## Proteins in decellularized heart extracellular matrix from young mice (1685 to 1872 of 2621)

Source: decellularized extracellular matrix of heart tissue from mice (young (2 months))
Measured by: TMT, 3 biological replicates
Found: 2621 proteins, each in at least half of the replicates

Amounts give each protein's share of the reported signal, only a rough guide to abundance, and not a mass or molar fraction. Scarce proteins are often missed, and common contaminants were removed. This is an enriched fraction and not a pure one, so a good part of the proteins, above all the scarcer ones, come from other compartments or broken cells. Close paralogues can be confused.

1685. Kif1b (Kinesin-like protein KIF1B) [13 ppm]
1686. Anp32a (Acidic leucine-rich nuclear phosphoprotein 32 family member A) [13 ppm]
1687. Prrc2c (Protein PRRC2C) [13 ppm]
1688. Vps26a (Vacuolar protein sorting-associated protein 26A) [13 ppm]
1689. Mrpl23 (Large ribosomal subunit protein uL23m) [13 ppm]
1690. Cmpk2 (UMP-CMP kinase 2, mitochondrial) [13 ppm]
1691. Stau2 (Double-stranded RNA-binding protein Staufen homolog 2) [13 ppm]
1692. Abcf1 (ATP-binding cassette sub-family F member 1) [13 ppm]
1693. Vps37c (Vacuolar protein sorting-associated protein 37C) [13 ppm]
1694. Cnpy3 (Protein canopy homolog 3) [13 ppm]
1695. Esyt2 (Extended synaptotagmin-2) [13 ppm]
1696. Mrpl14 (Large ribosomal subunit protein uL14m) [13 ppm]
1697. Timm17b (Mitochondrial import inner membrane translocase subunit Tim17-B) [13 ppm]
1698. Esyt1 (Extended synaptotagmin-1) [13 ppm]
1699. Dazap1 (DAZ-associated protein 1) [13 ppm]
1700. Usp10 (Ubiquitin carboxyl-terminal hydrolase 10) [13 ppm]
1701. Art3 (Ecto-ADP-ribosyltransferase 3) [13 ppm]
1702. Pspc1 (Paraspeckle component 1) [13 ppm]
1703. Acaa1a (3-ketoacyl-CoA thiolase A, peroxisomal) [13 ppm]
1704. Flad1 (FAD synthase) [13 ppm]
1705. Slc25a15 (Mitochondrial ornithine transporter 1) [13 ppm]
1706. Arhgef17 (Rho guanine nucleotide exchange factor 17) [13 ppm]
1707. Trmu (Mitochondrial tRNA-specific 2-thiouridylase 1) [13 ppm]
1708. Btnl9 (Butyrophilin-like protein 9) [13 ppm]
1709. Sbk2 (Serine/threonine-protein kinase SBK2) [12 ppm]
1710. Fam98a (Protein FAM98A) [12 ppm]
1711. Nek9 (Serine/threonine-protein kinase Nek9) [12 ppm]
1712. Cmya5 (Cardiomyopathy-associated protein 5) [12 ppm]
1713. Pgp (Glycerol-3-phosphate phosphatase) [12 ppm]
1714. Kifc3 (Kinesin-like protein KIFC3) [12 ppm]
1715. Art1 (GPI-linked NAD(P)(+)--arginine ADP-ribosyltransferase 1) [12 ppm]
1716. Actr1b (Beta-centractin) [12 ppm]
1717. Vta1 (Vacuolar protein sorting-associated protein VTA1 homolog) [12 ppm]
1718. Tpt1 (Translationally-controlled tumor protein) [12 ppm]
1719. Rps15 (Small ribosomal subunit protein uS19) [12 ppm]
1720. Syncrip (Heterogeneous nuclear ribonucleoprotein Q) [12 ppm]
1721. Tmed4 (Transmembrane emp24 domain-containing protein 4) [12 ppm]
1722. Bltp2 (Bridge-like lipid transfer protein family member 2) [12 ppm]
1723. Mrps18a (Large ribosomal subunit protein mL66) [12 ppm]
1724. A1bg (Alpha-1B-glycoprotein) [12 ppm]
1725. Cacnb2 (Voltage-dependent L-type calcium channel subunit beta-2) [12 ppm]
1726. Tomm40l (Mitochondrial import receptor subunit TOM40B) [12 ppm]
1727. Myo1a (Unconventional myosin-Ia) [12 ppm]
1728. Chchd3 (MICOS complex subunit Mic19) [12 ppm]
1729. Erlin1 (Erlin-1) [12 ppm]
1730. Spart (Spartin) [12 ppm]
1731. Ywhab (14-3-3 protein beta/alpha) [12 ppm]
1732. Rnf214 (RING finger protein 214) [12 ppm]
1733. Uggt1 (UDP-glucose:glycoprotein glucosyltransferase 1) [12 ppm]
1734. Angptl2 (Angiopoietin-related protein 2) [12 ppm]
1735. Snx6 (Sorting nexin-6) [12 ppm]
1736. Abraxas2 (BRISC complex subunit Abraxas 2) [12 ppm]
1737. Tkt (Transketolase) [12 ppm]
1738. Gas2 (Growth arrest-specific protein 2) [12 ppm]
1739. Rab5c (Ras-related protein Rab-5C) [12 ppm]
1740. Pdia4 (Protein disulfide-isomerase A4) [12 ppm]
1741. Nck1 (SH2/SH3 adapter protein Nck1) [12 ppm]
1742. Git1 (ARF GTPase-activating protein GIT1) [12 ppm]
1743. Palm (Paralemmin-1) [12 ppm]
1744. Luzp1 (Leucine zipper protein 1) [12 ppm]
1745. Ppp2r2a (Serine/threonine-protein phosphatase 2A 55 kDa regulatory subunit B alpha isoform) [12 ppm]
1746. Tm9sf3 (Transmembrane 9 superfamily member 3) [12 ppm]
1747. Frg1 (Protein FRG1) [12 ppm]
1748. Ppox (Protoporphyrinogen oxidase) [12 ppm]
1749. Eif4a2 (Eukaryotic initiation factor 4A-II) [12 ppm]
1750. Nutf2 (Nuclear transport factor 2) [12 ppm]
1751. Bacc1 (BPTF-associated chromatin complex component 1) [12 ppm]
1752. Lonp2 (Lon protease homolog 2, peroxisomal) [12 ppm]
1753. Wipi1 (WD repeat domain phosphoinositide-interacting protein 1) [12 ppm]
1754. Kpna6 (Importin subunit alpha-7) [12 ppm]
1755. Pisd (Phosphatidylserine decarboxylase proenzyme, mitochondrial) [12 ppm]
1756. Arl8a (ADP-ribosylation factor-like protein 8A) [12 ppm]
1757. Copg1 (Coatomer subunit gamma-1) [12 ppm]
1758. Supt16h (FACT complex subunit SPT16) [12 ppm]
1759. Atpaf2 (ATP synthase mitochondrial F1 complex assembly factor 2) [12 ppm]
1760. Sec61a1 (Protein transport protein Sec61 subunit alpha isoform 1) [12 ppm]
1761. Bin1 (Myc box-dependent-interacting protein 1) [12 ppm]
1762. Tmlhe (Trimethyllysine dioxygenase, mitochondrial) [12 ppm]
1763. Rab5a (Ras-related protein Rab-5A) [11 ppm]
1764. Itga6 (Integrin alpha-6) [11 ppm]
1765. Eif3h (Eukaryotic translation initiation factor 3 subunit H) [11 ppm]
1766. Cops4 (COP9 signalosome complex subunit 4) [11 ppm]
1767. Kif21a (Kinesin-like protein KIF21A) [11 ppm]
1768. Lrrc57 (Leucine-rich repeat-containing protein 57) [11 ppm]
1769. Dync1li2 (Cytoplasmic dynein 1 light intermediate chain 2) [11 ppm]
1770. Prkar1a (cAMP-dependent protein kinase type I-alpha regulatory subunit) [11 ppm]
1771. Sbf1 (Myotubularin-related protein 5) [11 ppm]
1772. Slk (STE20-like serine/threonine-protein kinase) [11 ppm]
1773. Arpc5 (Actin-related protein 2/3 complex subunit 5) [11 ppm]
1774. Farsa (Phenylalanine--tRNA ligase alpha subunit) [11 ppm]
1775. Snrpd2 (Small nuclear ribonucleoprotein Sm D2) [11 ppm]
1776. Psma6 (Proteasome subunit alpha type-6) [11 ppm]
1777. Zfyve21 (Zinc finger FYVE domain-containing protein 21) [11 ppm]
1778. Qki (KH domain-containing RNA-binding protein QKI) [11 ppm]
1779. Naa15 (N-alpha-acetyltransferase 15, NatA auxiliary subunit) [11 ppm]
1780. Rap1b (Ras-related protein Rap-1b) [11 ppm]
1781. Clip1 (CAP-Gly domain-containing linker protein 1) [11 ppm]
1782. Ube2d3 (Ubiquitin-conjugating enzyme E2 D3) [11 ppm]
1783. Eif5b (Eukaryotic translation initiation factor 5B) [11 ppm]
1784. Tnnc1 (Troponin C, slow skeletal and cardiac muscles) [11 ppm]
1785. Stat6 (Signal transducer and transcription activator 6) [11 ppm]
1786. Ssbp1 (Single-stranded DNA-binding protein, mitochondrial) [11 ppm]
1787. Sec61b (Protein transport protein Sec61 subunit beta) [11 ppm]
1788. Trappc9 (Trafficking protein particle complex subunit 9) [11 ppm]
1789. Spcs2 (Signal peptidase complex subunit 2) [11 ppm]
1790. Bnip1 (Vesicle transport protein SEC20) [11 ppm]
1791. Parp3 (Protein mono-ADP-ribosyltransferase PARP3) [11 ppm]
1792. Parp1 (Poly [ADP-ribose] polymerase 1) [11 ppm]
1793. Rab3a (Ras-related protein Rab-3A) [11 ppm]
1794. Tmx4 (Thioredoxin-related transmembrane protein 4) [11 ppm]
1795. Atp9a (Probable phospholipid-transporting ATPase IIA) [11 ppm]
1796. Lcp1 (Plastin-2) [11 ppm]
1797. Denr (Density-regulated protein) [11 ppm]
1798. Sf3b6 (Splicing factor 3B subunit 6) [11 ppm]
1799. Exoc8 (Exocyst complex component 8) [11 ppm]
1800. Erap1 (Endoplasmic reticulum aminopeptidase 1) [11 ppm]
1801. Copz1 (Coatomer subunit zeta-1) [11 ppm]
1802. Snrnp40 (U5 small nuclear ribonucleoprotein 40 kDa protein) [11 ppm]
1803. Fry (Protein furry homolog) [11 ppm]
1804. Dtymk (Thymidylate kinase) [11 ppm]
1805. Csnk1d (Casein kinase I isoform delta) [11 ppm]
1806. Ntn1 (Netrin-1) [11 ppm]
1807. Tbcb (Tubulin-folding cofactor B) [11 ppm]
1808. Uba2 (SUMO-activating enzyme subunit 2) [11 ppm]
1809. Hsdl1 (Inactive hydroxysteroid dehydrogenase-like protein 1) [11 ppm]
1810. Lpgat1 (Acyl-CoA:lysophosphatidylglycerol acyltransferase 1) [11 ppm]
1811. Pakap (PALM2-AKAP2 fusion protein) [11 ppm]
1812. Akt2 (RAC-beta serine/threonine-protein kinase) [11 ppm]
1813. Rab5b (Ras-related protein Rab-5B) [11 ppm]
1814. Map7d1 (MAP7 domain-containing protein 1) [11 ppm]
1815. Hapln1 (Hyaluronan and proteoglycan link protein 1) [11 ppm]
1816. Abracl (Costars family protein ABRACL) [11 ppm]
1817. Atp2b4 (Plasma membrane calcium-transporting ATPase 4) [11 ppm]
1818. Thbs4 (Thrombospondin-4) [11 ppm]
1819. Slc4a1 (Band 3 anion transport protein) [11 ppm]
1820. Snx27 (Sorting nexin-27) [11 ppm]
1821. Prpf8 (Pre-mRNA-processing-splicing factor 8) [10 ppm]
1822. Rrad (GTP-binding protein RAD) [10 ppm]
1823. Mtnd4 (NADH-ubiquinone oxidoreductase chain 4) [10 ppm]
1824. Mtnd1 (NADH-ubiquinone oxidoreductase chain 1) [10 ppm]
1825. Tap2 (Antigen peptide transporter 2) [10 ppm]
1826. Glod4 (Glyoxalase domain-containing protein 4) [10 ppm]
1827. Akap13 (A-kinase anchor protein 13) [10 ppm]
1828. Gga3 (ADP-ribosylation factor-binding protein GGA3) [10 ppm]
1829. Prrc1 (Protein PRRC1) [10 ppm]
1830. Ighg2b (Immunoglobulin heavy constant gamma 2B) [10 ppm]
1831. Ptrh2 (Peptidyl-tRNA hydrolase 2, mitochondrial) [10 ppm]
1832. Smpx (Small muscular protein) [10 ppm]
1833. Nherf1 (Na(+)/H(+) exchange regulatory cofactor NHE-RF1) [10 ppm]
1834. Atp4a (Potassium-transporting ATPase alpha chain 1) [10 ppm]
1835. Ufc1 (Ubiquitin-fold modifier-conjugating enzyme 1) [10 ppm]
1836. Isca1 (Iron-sulfur cluster assembly 1 homolog, mitochondrial) [10 ppm]
1837. Emc4 (ER membrane protein complex subunit 4) [10 ppm]
1838. Cops7a (COP9 signalosome complex subunit 7a) [10 ppm]
1839. Pacsin2 (Protein kinase C and casein kinase substrate in neurons protein 2) [10 ppm]
1840. Ubl4a (Ubiquitin-like protein 4A) [10 ppm]
1841. Lgals8 (Galectin-8) [10 ppm]
1842. Arhgap12 (Rho GTPase-activating protein 12) [10 ppm]
1843. Cotl1 (Coactosin-like protein) [10 ppm]
1844. Lta4h (Leukotriene A-4 hydrolase) [10 ppm]
1845. Lama3 (Laminin subunit alpha-3) [10 ppm]
1846. Tinagl1 (Tubulointerstitial nephritis antigen-like) [10 ppm]
1847. Parva (Alpha-parvin) [10 ppm]
1848. Chga (Chromogranin-A) [10 ppm]
1849. Coq10b (Coenzyme Q-binding protein COQ10 homolog B, mitochondrial) [10 ppm]
1850. Tmem223 (Transmembrane protein 223) [10 ppm]
1851. Vtn (Vitronectin) [10 ppm]
1852. Prkacb (cAMP-dependent protein kinase catalytic subunit beta) [10 ppm]
1853. Hsd17b11 (Estradiol 17-beta-dehydrogenase 11) [10 ppm]
1854. Fmo2 (Dimethylaniline monooxygenase [N-oxide-forming] 2) [10 ppm]
1855. Parp12 (Protein mono-ADP-ribosyltransferase PARP12) [10 ppm]
1856. Tcea1 (Transcription elongation factor A protein 1) [9.9 ppm]
1857. Eif2a (Eukaryotic translation initiation factor 2A) [9.9 ppm]
1858. Hs1bp3 (HCLS1-binding protein 3) [9.9 ppm]
1859. Agps (Alkyldihydroxyacetonephosphate synthase, peroxisomal) [9.9 ppm]
1860. Xpo1 (Exportin-1) [9.9 ppm]
1861. Sdcbp (Syntenin-1) [9.8 ppm]
1862. Yme1l1 (ATP-dependent zinc metalloprotease YME1L1) [9.8 ppm]
1863. Sbf2 (Myotubularin-related protein 13) [9.8 ppm]
1864. Rhog (Rho-related GTP-binding protein RhoG) [9.8 ppm]
1865. Ppp1r13l (RelA-associated inhibitor) [9.8 ppm]
1866. Ncoa5 (Nuclear receptor coactivator 5) [9.8 ppm]
1867. Rit1 (GTP-binding protein Rit1) [9.7 ppm]
1868. Nos3 (Nitric oxide synthase 3) [9.7 ppm]
1869. Naa25 (N-alpha-acetyltransferase 25, NatB auxiliary subunit) [9.7 ppm]
1870. Snrpd3 (Small nuclear ribonucleoprotein Sm D3) [9.7 ppm]
1871. Dhrs7 (Dehydrogenase/reductase SDR family member 7) [9.7 ppm]
1872. Arl3 (ADP-ribosylation factor-like protein 3) [9.7 ppm]